## Oryza sativa Os04g0183500 (Os04g0183500 protein) [A0A0P0W7B4]

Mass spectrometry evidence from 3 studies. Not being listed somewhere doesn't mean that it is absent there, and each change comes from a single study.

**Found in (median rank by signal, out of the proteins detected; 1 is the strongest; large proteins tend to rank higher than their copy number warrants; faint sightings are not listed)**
* shoot [no. 1800 of 4300 (1 study)]
* shoot (Oryza sativa with Rhizoctonia solani) [no. 2200 of 4300 (1 study)]
* leaf [no. 2900 of 6800 (2 studies, 2200 to 3600)]